## Oxysterol-binding protein (NCU03258) in Neurospora crassa [Q7RW03]

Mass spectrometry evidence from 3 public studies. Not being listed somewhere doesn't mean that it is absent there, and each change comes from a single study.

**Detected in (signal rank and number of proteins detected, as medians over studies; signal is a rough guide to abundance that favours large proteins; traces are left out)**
cultured cells; rank 970 of 3200 (2 studies, 930 to 1000)
conidia; rank 1200 of 3600 (1 study)
mycelium; rank 1400 of 3600 (1 study)